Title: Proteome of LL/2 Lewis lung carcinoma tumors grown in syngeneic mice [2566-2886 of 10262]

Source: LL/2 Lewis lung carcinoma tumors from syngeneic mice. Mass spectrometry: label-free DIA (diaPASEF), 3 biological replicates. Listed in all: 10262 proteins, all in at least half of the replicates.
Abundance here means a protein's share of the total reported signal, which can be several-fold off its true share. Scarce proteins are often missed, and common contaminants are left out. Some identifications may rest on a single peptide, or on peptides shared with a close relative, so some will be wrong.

rank	gene_name	accession	protein	share (ppm)	detected_in
2566	Ppat	Q8CIH9	Amidophosphoribosyltransferase	55	3/3
2567	Shmt1	P50431	Serine hydroxymethyltransferase, cytosolic	55	3/3
2568	Prkca	P20444	Protein kinase C alpha type	55	3/3
2569	Ncapd2	Q8K2Z4	Condensin complex subunit 1	55	3/3
2570	Nt5c3a	Q9D020	Cytosolic 5'-nucleotidase 3A	55	3/3
2571	C1qc	Q02105	Complement C1q subcomponent subunit C	55	3/3
2572	Kank2	Q8BX02	KN motif and ankyrin repeat domain-containing protein 2	55	3/3
2573	Cav2	Q9WVC3	Caveolin-2	55	3/3
2574	Gfpt1	P47856	Glutamine--fructose-6-phosphate aminotransferase [isomerizing] 1	55	3/3
2575	Agpat5	Q9D1E8	1-acyl-sn-glycerol-3-phosphate acyltransferase epsilon	55	3/3
2576	Aqr	Q8CFQ3	RNA helicase aquarius	55	3/3
2577	Rida	P52760	2-iminobutanoate/2-iminopropanoate deaminase	55	3/3
2578	Gbp3	Q61107	Guanylate-binding protein 3	55	3/3
2579	Mrpl16	Q99N93	Large ribosomal subunit protein uL16m	55	3/3
2580	Ano6	Q6P9J9	Anoctamin-6	55	3/3
2581	Cops8	Q8VBV7	COP9 signalosome complex subunit 8	55	3/3
2582	Acox3	Q9EPL9	Peroxisomal acyl-coenzyme A oxidase 3	55	3/3
2583	Psen1	P49769	Presenilin-1	54	3/3
2584	Slc25a51	Q5HZI9	Mitochondrial nicotinamide adenine dinucleotide transporter SLC25A51	54	3/3
2585	Prkag1	O54950	5'-AMP-activated protein kinase subunit gamma-1	54	3/3
2586	Dpy19l1	A6X919	Protein C-mannosyl-transferase DPY19L1	54	3/3
2587	Sympk	Q80X82	Symplekin	54	3/3
2588	Uxs1	Q91XL3	UDP-glucuronic acid decarboxylase 1	54	3/3
2589	Mrpl45	Q9D0Q7	Large ribosomal subunit protein mL45	54	3/3
2590	Apbb1ip	Q8R5A3	Amyloid beta A4 precursor protein-binding family B member 1-interacting protein	54	3/3
2591	Usp10	P52479	Ubiquitin carboxyl-terminal hydrolase 10	54	3/3
2592	Abcc1	O35379	Multidrug resistance-associated protein 1	54	3/3
2593	Wdr18	Q4VBE8	WD repeat-containing protein 18	54	3/3
2594	Ptk7	Q8BKG3	Inactive tyrosine-protein kinase 7	54	3/3
2595	Tsr1	Q5SWD9	Pre-rRNA-processing protein TSR1 homolog	54	3/3
2596	Dpf2	Q61103	Zinc finger protein ubi-d4	54	3/3
2597	Gclm	O09172	Glutamate--cysteine ligase regulatory subunit	54	3/3
2598	Nup50	Q9JIH2	Nuclear pore complex protein Nup50	54	3/3
2599	Mospd2	Q9CWP6	Motile sperm domain-containing protein 2	54	3/3
2600	Cpox	P36552	Oxygen-dependent coproporphyrinogen-III oxidase, mitochondrial	54	3/3
2601	Dis3l2	Q8CI75	DIS3-like exonuclease 2	54	3/3
2602	Ptpn23	Q6PB44	Tyrosine-protein phosphatase non-receptor type 23	54	3/3
2603	Lrrc57	Q9D1G5	Leucine-rich repeat-containing protein 57	54	3/3
2604	Slk	O54988	STE20-like serine/threonine-protein kinase	54	3/3
2605	Crk	Q64010	Adapter molecule crk	54	3/3
2606	Chmp1a	Q921W0	Charged multivesicular body protein 1a	54	3/3
2607	Plekho2	Q8K124	Pleckstrin homology domain-containing family O member 2	54	3/3
2608	Flot2	Q60634	Flotillin-2	54	3/3
2609	Col1a1	P11087	Collagen alpha-1(I) chain	54	3/3
2610	Gc	P21614	Vitamin D-binding protein	54	3/3
2611	Hacd2	Q9D3B1	Very-long-chain (3R)-3-hydroxyacyl-CoA dehydratase 2	54	3/3
2612	Vps26b	Q8C0E2	Vacuolar protein sorting-associated protein 26B	53	3/3
2613	Srpk1	O70551	SRSF protein kinase 1	53	3/3
2614	Yes1	Q04736	Tyrosine-protein kinase Yes	53	3/3
2615	Cdk5rap3	Q99LM2	CDK5 regulatory subunit-associated protein 3	53	3/3
2616	Trmt5	Q9D0C4	tRNA (guanine(37)-N(1))-methyltransferase	53	3/3
2617	Myo1g	Q5SUA5	Unconventional myosin-Ig	53	3/3
2618	Nfs1	Q9Z1J3	Cysteine desulfurase	53	3/3
2619	Cdc23	Q8BGZ4	Cell division cycle protein 23 homolog	53	3/3
2620	Mesd	Q9ERE7	LRP chaperone MESD	53	3/3
2621	RTRAF	Q9CQE8	RNA transcription, translation and transport factor protein	53	3/3
2622	Cab39	Q06138	Calcium-binding protein 39	53	3/3
2623	Thumpd1	Q99J36	THUMP domain-containing protein 1	53	3/3
2624	Gpaa1	Q9WTK3	GPI-anchor transamidase component GPAA1	53	3/3
2625	Sco2	Q8VCL2	Protein SCO2 homolog, mitochondrial	53	3/3
2626	Hagh	Q99KB8	Hydroxyacylglutathione hydrolase, mitochondrial	53	3/3
2627	Mxra7	Q9CZH7	Matrix-remodeling-associated protein 7	53	3/3
2628	Baz1b	Q9Z277	Tyrosine-protein kinase BAZ1B	53	3/3
2629	Cnot10	Q8BH15	CCR4-NOT transcription complex subunit 10	53	3/3
2630	Dars2	Q8BIP0	Aspartate--tRNA ligase, mitochondrial	53	3/3
2631	Atp6v1c1	Q9Z1G3	V-type proton ATPase subunit C 1	53	3/3
2632	Prpsap1	Q9D0M1	Phosphoribosyl pyrophosphate synthase-associated protein 1	53	3/3
2633	Ube4b	Q9ES00	Ubiquitin conjugation factor E4 B	53	3/3
2634	Memo1	Q91VH6	Protein MEMO1	53	3/3
2635	Me1	P06801	NADP-dependent malic enzyme	53	3/3
2636	Tubg1	P83887	Tubulin gamma-1 chain	53	3/3
2637	Coa3	Q9D2R6	Cytochrome c oxidase assembly factor 3 homolog, mitochondrial	53	3/3
2638	Arhgap6	O54834	Rho GTPase-activating protein 6	53	3/3
2639	Grsf1	Q8C5Q4	G-rich sequence factor 1	53	3/3
2640	Tmem63b	Q3TWI9	Mechanosensitive cation channel TMEM63B	53	3/3
2641	Ykt6	Q9CQW1	Synaptobrevin homolog YKT6	53	3/3
2642	Stx17	Q9D0I4	Syntaxin-17	53	3/3
2643	Rras2	P62071	Ras-related protein R-Ras2	53	3/3
2644	Kdm1a	Q6ZQ88	Lysine-specific histone demethylase 1A	53	3/3
2645	Apoa4	P06728	Apolipoprotein A-IV	53	3/3
2646	Exosc7	Q9D0M0	Exosome complex exonuclease RRP42	53	3/3
2647	Plek	Q9JHK5	Pleckstrin	53	3/3
2648	Cd1d1	P11609	Antigen-presenting glycoprotein CD1d1	53	3/3
2649	Uap1	Q91YN5	UDP-N-acetylhexosamine pyrophosphorylase	53	3/3
2650	Ubxn7	Q6P5G6	UBX domain-containing protein 7	53	3/3
2651	Spryd4	Q91WK1	SPRY domain-containing protein 4	53	3/3
2652	Eci2	Q9WUR2	Enoyl-CoA delta isomerase 2	53	3/3
2653	Vasp	P70460	Vasodilator-stimulated phosphoprotein	52	3/3
2654	Mthfd2	P18155	Bifunctional methylenetetrahydrofolate dehydrogenase/cyclohydrolase, mitochondrial	52	3/3
2655	Pum1	Q80U78	Pumilio homolog 1	52	3/3
2656	Ankh	Q9JHZ2	Mineralization regulator ANKH	52	3/3
2657	Trp53i11	Q4QQM4	Tumor protein p53-inducible protein 11	52	3/3
2658	Smad2	Q62432	Mothers against decapentaplegic homolog 2	52	3/3
2659	Plpbp	Q9Z2Y8	Pyridoxal phosphate homeostasis protein	52	3/3
2660	Ppip5k2	Q6ZQB6	Inositol hexakisphosphate and diphosphoinositol-pentakisphosphate kinase 2	52	3/3
2661	Mrpl17	Q9D8P4	Large ribosomal subunit protein bL17m	52	3/3
2662	Ddx10	Q80Y44	Probable ATP-dependent RNA helicase DDX10	52	3/3
2663	Exog	Q8C163	Nuclease EXOG, mitochondrial	52	3/3
2664	Thoc7	Q7TMY4	THO complex subunit 7 homolog	52	3/3
2665	Wdr6	Q99ME2	tRNA (34-2'-O)-methyltransferase regulator WDR6	52	3/3
2666	Nup210	Q9QY81	Nuclear pore membrane glycoprotein 210	52	3/3
2667	Gimap4	Q99JY3	GTPase IMAP family member 4	52	3/3
2668	Tns1	E9Q0S6	Tensin-1	52	3/3
2669	Dhx8	A2A4P0	ATP-dependent RNA helicase DHX8	52	3/3
2670	Sun1	Q9D666	SUN domain-containing protein 1	52	3/3
2671	Arl2	Q9D0J4	ADP-ribosylation factor-like protein 2	52	3/3
2672	Cbx1	P83917	Chromobox protein homolog 1	52	3/3
2673	Fmr1	P35922	Fragile X messenger ribonucleoprotein 1	52	3/3
2674	Serpinc1	P32261	Antithrombin-III	52	3/3
2675	Usp19	Q3UJD6	Ubiquitin carboxyl-terminal hydrolase 19	52	3/3
2676	Ndufs6	P52503	NADH dehydrogenase [ubiquinone] iron-sulfur protein 6, mitochondrial	52	3/3
2677	Sgpp1	Q9JI99	Sphingosine-1-phosphate phosphatase 1	52	3/3
2678	Tamm41	Q3TUH1	Phosphatidate cytidylyltransferase, mitochondrial	52	3/3
2679	Clpb	Q60649	Mitochondrial disaggregase	52	3/3
2680	Poglut2	Q9JHP7	Protein O-glucosyltransferase 2	52	3/3
2681	S100a11	P50543	Protein S100-A11	52	3/3
2682	Plxna1	P70206	Plexin-A1	52	3/3
2683	Abcb1b	P06795	ATP-dependent translocase ABCB1	52	3/3
2684	Sh3kbp1	Q8R550	SH3 domain-containing kinase-binding protein 1	52	3/3
2685	Pycr3	Q9DCC4	Pyrroline-5-carboxylate reductase 3	52	3/3
2686	Ctnna1	P26231	Catenin alpha-1	52	3/3
2687	Htatip2	Q9Z2G9	Protein HTATIP2	52	3/3
2688	Tdrkh	Q80VL1	Tudor and KH domain-containing protein	52	3/3
2689	Exoc4	O35382	Exocyst complex component 4	52	3/3
2690	Srpk2	O54781	SRSF protein kinase 2	52	3/3
2691	Pcyt1b	Q811Q9	Choline-phosphate cytidylyltransferase B	52	3/3
2692	Triobp	Q99KW3	TRIO and F-actin-binding protein	51	3/3
2693	Ttc1	Q91Z38	Tetratricopeptide repeat protein 1	51	3/3
2694	Wwp1	Q8BZZ3	NEDD4-like E3 ubiquitin-protein ligase WWP1	51	3/3
2695	Serpinb1a	Q9D154	Leukocyte elastase inhibitor A	51	3/3
2696	Lima1	Q9ERG0	LIM domain and actin-binding protein 1	51	3/3
2697	Rab3gap2	Q8BMG7	Rab3 GTPase-activating protein non-catalytic subunit	51	3/3
2698	Fitm2	P59266	Acyl-coenzyme A diphosphatase FITM2	51	3/3
2699	Ilvbl	Q8BU33	2-hydroxyacyl-CoA lyase 2	51	3/3
2700	Exosc10	P56960	Exosome complex component 10	51	3/3
2701	Smarca2	Q6DIC0	SWI/SNF-related matrix-associated actin-dependent regulator of chromatin subfamily A member 2	51	3/3
2702	Glyr1	Q922P9	Cytokine-like nuclear factor N-PAC	51	3/3
2703	Ech1	O35459	Delta(3,5)-Delta(2,4)-dienoyl-CoA isomerase, mitochondrial	51	3/3
2704	Syf2	Q9D198	Pre-mRNA-splicing factor SYF2	51	3/3
2705	Itpr1	P11881	Inositol 1,4,5-trisphosphate-gated calcium channel ITPR1	51	3/3
2706	Abi1	Q8CBW3	Abl interactor 1	51	3/3
2707	Akr1e2	Q9DCT1	1,5-anhydro-D-fructose reductase	51	3/3
2708	Sh3bp1	P55194	SH3 domain-binding protein 1	51	3/3
2709	Plcb3	P51432	1-phosphatidylinositol 4,5-bisphosphate phosphodiesterase beta-3	51	3/3
2710	Septin8	Q8CHH9	Septin-8	51	3/3
2711	Tm9sf1	Q9DBU0	Transmembrane 9 superfamily member 1	51	3/3
2712	Efhd1	Q9D4J1	EF-hand domain-containing protein D1	51	3/3
2713	Nck1	Q99M51	SH2/SH3 adapter protein Nck1	51	3/3
2714	Ube2t	Q9CQ37	Ubiquitin-conjugating enzyme E2 T	51	3/3
2715	Ctdnep1	Q3TP92	CTD nuclear envelope phosphatase 1	51	3/3
2716	Sp100	O35892	Nuclear autoantigen Sp-100	51	3/3
2717	Ncbp2	Q9CQ49	Nuclear cap-binding protein subunit 2	51	3/3
2718	Gng2	P63213	Guanine nucleotide-binding protein G(I)/G(S)/G(O) subunit gamma-2	51	3/3
2719	Mrps11	Q9DCA2	Small ribosomal subunit protein uS11m	51	3/3
2720	H2-Eb1	P04230	H-2 class II histocompatibility antigen, E-B beta chain	51	3/3
2721	Wrnip1	Q91XU0	ATPase WRNIP1	51	3/3
2722	Babam1	Q3UI43	BRISC and BRCA1-A complex member 1	51	3/3
2723	Tktl1	Q99MX0	Transketolase-like protein 1	51	3/3
2724	Rpp30	O88796	Ribonuclease P protein subunit p30	51	3/3
2725	Ubqln4	Q99NB8	Ubiquilin-4	50	3/3
2726	Dnajc2	P54103	DnaJ homolog subfamily C member 2	50	3/3
2727	Lims1	Q99JW4	LIM and senescent cell antigen-like-containing domain protein 1	50	3/3
2728	Nae1	Q8VBW6	NEDD8-activating enzyme E1 regulatory subunit	50	3/3
2729	Ndc1	Q8VCB1	Nucleoporin NDC1	50	3/3
2730	Ubxn4	Q8VCH8	UBX domain-containing protein 4	50	3/3
2731	Tax1bp1	Q3UKC1	Tax1-binding protein 1 homolog	50	3/3
2732	Mrps28	Q9CY16	Small ribosomal subunit protein bS1m	50	3/3
2733	Nudcd1	Q6PIP5	NudC domain-containing protein 1	50	3/3
2734	Acp6	Q8BP40	Lysophosphatidic acid phosphatase type 6	50	3/3
2735	Raet1e	Q9CZQ6	Retinoic acid early-inducible protein 1-epsilon	50	3/3
2736	Dnase1l1	Q9D7J6	Deoxyribonuclease-1-like 1	50	3/3
2737	Smarce1	O54941	SWI/SNF-related matrix-associated actin-dependent regulator of chromatin subfamily E member 1	50	3/3
2738	Ssh3	Q8K330	Protein phosphatase Slingshot homolog 3	50	3/3
2739	Diaph1	O08808	Protein diaphanous homolog 1	50	3/3
2740	Swap70	Q6A028	Switch-associated protein 70	50	3/3
2741	Evl	P70429	Ena/VASP-like protein	50	3/3
2742	Cds2	Q99L43	Phosphatidate cytidylyltransferase 2	50	3/3
2743	Ptges2	Q8BWM0	Prostaglandin E synthase 2	50	3/3
2744	Usp47	Q8BY87	Ubiquitin carboxyl-terminal hydrolase 47	50	3/3
2745	Il1rap	Q61730	Interleukin-1 receptor accessory protein	50	3/3
2746	Fam98a	Q3TJZ6	Protein FAM98A	50	3/3
2747	Itgal	P24063	Integrin alpha-L	50	3/3
2748	Zfr	O88532	Zinc finger RNA-binding protein	50	3/3
2749	Kirrel1	Q80W68	Kin of IRRE-like protein 1	50	3/3
2750	Xxylt1	Q3U4G3	Xyloside xylosyltransferase 1	50	3/3
2751	Prkra	Q9WTX2	Interferon-inducible double-stranded RNA-dependent protein kinase activator A	50	3/3
2752	Ca1	P13634	Carbonic anhydrase 1	50	3/3
2753	Parvb	Q9ES46	Beta-parvin	50	3/3
2754	Cmpk2	Q3U5Q7	UMP-CMP kinase 2, mitochondrial	50	3/3
2755	Gns	Q8BFR4	N-acetylglucosamine-6-sulfatase	50	3/3
2756	Arpin	Q9D0A3	Arpin	50	3/3
2757	Cnpy4	Q8BQ47	Protein canopy homolog 4	50	3/3
2758	Jagn1	Q5XKN4	Protein jagunal homolog 1	50	3/3
2759	Kif21a	Q9QXL2	Kinesin-like protein KIF21A	50	3/3
2760	Rap2b	P61226	Ras-related protein Rap-2b	50	3/3
2761	Strip1	Q8C079	Striatin-interacting protein 1	50	3/3
2762	Map2k4	P47809	Dual specificity mitogen-activated protein kinase kinase 4	50	3/3
2763	Clptm1l	Q8BXA5	Lipid scramblase CLPTM1L	50	3/3
2764	Gcdh	Q60759	Glutaryl-CoA dehydrogenase, mitochondrial	49	3/3
2765	Mboat7	Q8CHK3	Membrane-bound acylglycerophosphatidylinositol O-acyltransferase MBOAT7	49	3/3
2766	Gpc1	Q9QZF2	Glypican-1	49	3/3
2767	Prim1	P20664	DNA primase small subunit	49	3/3
2768	Emilin2	Q8K482	EMILIN-2	49	3/3
2769	Trmt2a	Q8BNV1	tRNA (uracil-5-)-methyltransferase homolog A	49	3/3
2770	Pspc1	Q8R326	Paraspeckle component 1	49	3/3
2771	Oxa1l	Q8BGA9	Mitochondrial inner membrane protein OXA1L	49	3/3
2772	Rab3gap1	Q80UJ7	Rab3 GTPase-activating protein catalytic subunit	49	3/3
2773	Msmo1	Q9CRA4	Methylsterol monooxygenase 1	49	3/3
2774	Wnk1	P83741	Serine/threonine-protein kinase WNK1	49	3/3
2775	Cul5	Q9D5V5	Cullin-5	49	3/3
2776	Fntb	Q8K2I1	Protein farnesyltransferase subunit beta	49	3/3
2777	Rbm34	Q8C5L7	RNA-binding protein 34	49	3/3
2778	Lamtor2	Q9JHS3	Ragulator complex protein LAMTOR2	49	3/3
2779	Pgs1	Q8BHF7	CDP-diacylglycerol--glycerol-3-phosphate 3-phosphatidyltransferase, mitochondrial	49	3/3
2780	Gapvd1	Q6PAR5	GTPase-activating protein and VPS9 domain-containing protein 1	49	3/3
2781	Sec23ip	Q6NZC7	SEC23-interacting protein	49	3/3
2782	Parn	Q8VDG3	Poly(A)-specific ribonuclease PARN	49	3/3
2783	Ptpn9	O35239	Tyrosine-protein phosphatase non-receptor type 9	49	3/3
2784	Mrps17	Q9CQE3	Small ribosomal subunit protein uS17m	49	3/3
2785	Sin3a	Q60520	Paired amphipathic helix protein Sin3a	49	3/3
2786	Xpot	Q9CRT8	Exportin-T	49	3/3
2787	Srbd1	Q497V5	S1 RNA-binding domain-containing protein 1	49	3/3
2788	Hax1	O35387	HCLS1-associated protein X-1	49	3/3
2789	Hs2st1	Q8R3H7	Heparan sulfate 2-O-sulfotransferase 1	49	3/3
2790	Yy1	Q00899	Transcriptional repressor protein YY1	49	3/3
2791	Ndufa5	Q9CPP6	NADH dehydrogenase [ubiquinone] 1 alpha subcomplex subunit 5	49	3/3
2792	Card19	Q9D1I2	Caspase recruitment domain-containing protein 19	49	3/3
2793	Mphosph10	Q810V0	U3 small nucleolar ribonucleoprotein protein MPP10	49	3/3
2794	Syvn1	Q9DBY1	E3 ubiquitin-protein ligase synoviolin	49	3/3
2795	Mcts1	Q9DB27	Malignant T-cell-amplified sequence 1	49	3/3
2796	Urod	P70697	Uroporphyrinogen decarboxylase	49	3/3
2797	Dhx29	Q6PGC1	ATP-dependent RNA helicase DHX29	49	3/3
2798	Ston1	Q8CDJ8	Stonin-1	49	3/3
2799	Gnpat	P98192	Dihydroxyacetone phosphate acyltransferase	49	3/3
2800	Serpinf1	P97298	Pigment epithelium-derived factor	49	3/3
2801	Denr	Q9CQJ6	Density-regulated protein	49	3/3
2802	Efemp2	Q9WVJ9	EGF-containing fibulin-like extracellular matrix protein 2	49	3/3
2803	Efl1	Q8C0D5	Elongation factor-like GTPase 1	49	3/3
2804	Riox2	Q8CD15	Ribosomal oxygenase 2	49	3/3
2805	Soat1	Q61263	Sterol O-acyltransferase 1	49	3/3
2806	Sqle	P52019	Squalene monooxygenase	49	3/3
2807	Pnkp	Q9JLV6	Bifunctional polynucleotide phosphatase/kinase	49	3/3
2808	Poldip3	Q8BG81	Polymerase delta-interacting protein 3	48	3/3
2809	Afg2a	Q3UMC0	ATPase family gene 2 protein homolog A	48	3/3
2810	Birc3	O08863	Baculoviral IAP repeat-containing protein 3	48	2/3
2811	Yipf3	Q3UDR8	Protein YIPF3	48	3/3
2812	Fech	P22315	Ferrochelatase, mitochondrial	48	3/3
2813	Lman2l	P59481	VIP36-like protein	48	3/3
2814	Lemd3	Q9WU40	Inner nuclear membrane protein Man1	48	3/3
2815	Daglb	Q91WC9	Diacylglycerol lipase-beta	48	3/3
2816	Uba5	Q8VE47	Ubiquitin-like modifier-activating enzyme 5	48	3/3
2817	Rab35	Q6PHN9	Ras-related protein Rab-35	48	3/3
2818	Cdh13	Q9WTR5	Cadherin-13	48	3/3
2819	Acot8	P58137	Acyl-coenzyme A thioesterase 8	48	3/3
2820	Hmgcs1	Q8JZK9	Hydroxymethylglutaryl-CoA synthase, cytoplasmic	48	3/3
2821	Ripk1	Q60855	Receptor-interacting serine/threonine-protein kinase 1	48	3/3
2822	Yipf4	Q8C407	Protein YIPF4	48	3/3
2823	Nop16	Q9CPT5	Nucleolar protein 16	48	3/3
2824	Tex2	Q6ZPJ0	Testis-expressed protein 2	48	3/3
2825	Tmem115	Q9WUH1	Transmembrane protein 115	48	3/3
2826	Tmed1	Q3V009	Transmembrane emp24 domain-containing protein 1	48	3/3
2827	Dock10	Q8BZN6	Dedicator of cytokinesis protein 10	48	3/3
2828	Psmg2	Q9EST4	Proteasome assembly chaperone 2	48	3/3
2829	Fcf1	Q9CTH6	rRNA-processing protein FCF1 homolog	48	3/3
2830	Pak1	O88643	Serine/threonine-protein kinase PAK 1	48	3/3
2831	Emg1	O35130	Ribosomal RNA small subunit methyltransferase NEP1	48	3/3
2832	Sh2d3c	Q9QZS8	SH2 domain-containing protein 3C	48	3/3
2833	Elmo2	Q8BHL5	Engulfment and cell motility protein 2	48	3/3
2834	Serinc1	Q9QZI8	Serine incorporator 1	48	3/3
2835	Rps6kb2	Q9Z1M4	Ribosomal protein S6 kinase beta-2	48	3/3
2836	Naalad2	Q9CZR2	N-acetylated-alpha-linked acidic dipeptidase 2	48	3/3
2837	Fndc3a	Q8BX90	Fibronectin type-III domain-containing protein 3A	48	3/3
2838	Hspb8	Q9JK92	Heat shock protein beta-8	48	3/3
2839	Cfl2	P45591	Cofilin-2	48	3/3
2840	Rnf126	Q91YL2	E3 ubiquitin-protein ligase RNF126	48	3/3
2841	Rasa3	Q60790	Ras GTPase-activating protein 3	48	3/3
2842	Slc12a2	P55012	Solute carrier family 12 member 2	48	3/3
2843	Ttr	P07309	Transthyretin	48	3/3
2844	Irf2bpl	Q8K3X4	Probable E3 ubiquitin-protein ligase IRF2BPL	48	3/3
2845	Ipo11	Q8K2V6	Importin-11	47	3/3
2846	Trex1	Q91XB0	Three-prime repair exonuclease 1	47	3/3
2847	Parva	Q9EPC1	Alpha-parvin	47	3/3
2848	Tln2	Q71LX4	Talin-2	47	3/3
2849	Cluh	Q5SW19	Clustered mitochondria protein homolog	47	3/3
2850	Cdk11b	P24788	Cyclin-dependent kinase 11B	47	3/3
2851	Qtrt1	Q9JMA2	Queuine tRNA-ribosyltransferase catalytic subunit 1	47	3/3
2852	Nudcd3	Q8R1N4	NudC domain-containing protein 3	47	3/3
2853	Tex10	Q3URQ0	Testis-expressed protein 10	47	3/3
2854	Map4k4	P97820	Mitogen-activated protein kinase kinase kinase kinase 4	47	3/3
2855	Selenon	D3Z2R5	Selenoprotein N	47	3/3
2856	Tbl2	Q9R099	Transducin beta-like protein 2	47	3/3
2857	Gemin5	Q8BX17	Gem-associated protein 5	47	3/3
2858	Klc1	O88447	Kinesin light chain 1	47	3/3
2859	Aga	Q64191	N(4)-(beta-N-acetylglucosaminyl)-L-asparaginase	47	3/3
2860	Tpp1	O89023	Tripeptidyl-peptidase 1	47	3/3
2861	Gtf2b	P62915	Transcription initiation factor IIB	47	3/3
2862	Tagln3	Q9R1Q8	Transgelin-3	47	3/3
2863	Eya3	P97480	Protein phosphatase EYA3	47	3/3
2864	Spg7	Q3ULF4	Mitochondrial inner membrane m-AAA protease component paraplegin	47	3/3
2865	Golga7	Q91W53	Golgin subfamily A member 7	47	3/3
2866	Wdr89	Q9D0R9	WD repeat-containing protein 89	47	3/3
2867	Reep6	Q9JM62	Receptor expression-enhancing protein 6	47	3/3
2868	Def6	Q8C2K1	Differentially expressed in FDCP 6	47	3/3
2869	Git1	Q68FF6	ARF GTPase-activating protein GIT1	47	3/3
2870	Q91V76	Q91V76	Ester hydrolase C11orf54 homolog	47	3/3
2871	Hip1	Q8VD75	Huntingtin-interacting protein 1	47	3/3
2872	Ergic2	Q9CR89	Endoplasmic reticulum-Golgi intermediate compartment protein 2	47	3/3
2873	Osbpl8	B9EJ86	Oxysterol-binding protein-related protein 8	47	3/3
2874	Ppie	Q9QZH3	Peptidyl-prolyl cis-trans isomerase E	47	3/3
2875	Lpgat1	Q91YX5	Acyl-CoA:lysophosphatidylglycerol acyltransferase 1	47	3/3
2876	Tubb4a	Q9D6F9	Tubulin beta-4A chain	47	3/3
2877	Cops7b	Q8BV13	COP9 signalosome complex subunit 7b	47	3/3
2878	Rab6b	P61294	Ras-related protein Rab-6B	47	3/3
2879	Exosc8	Q9D753	Exosome complex component RRP43	47	3/3
2880	Rcl1	Q9JJT0	RNA 3'-terminal phosphate cyclase-like protein	47	3/3
2881	Lgals8	Q9JL15	Galectin-8	47	3/3
2882	H2-Q8	P14430	H-2 class I histocompatibility antigen, Q8 alpha chain	46	3/3
2883	Hpf1	Q8CFE2	Histone PARylation factor 1	46	3/3
2884	Synj2bp	Q9D6K5	Synaptojanin-2-binding protein	46	3/3
2885	Chmp3	Q9CQ10	Charged multivesicular body protein 3	46	3/3
2886	Tmem168	Q91VX9	Transmembrane protein 168	46	3/3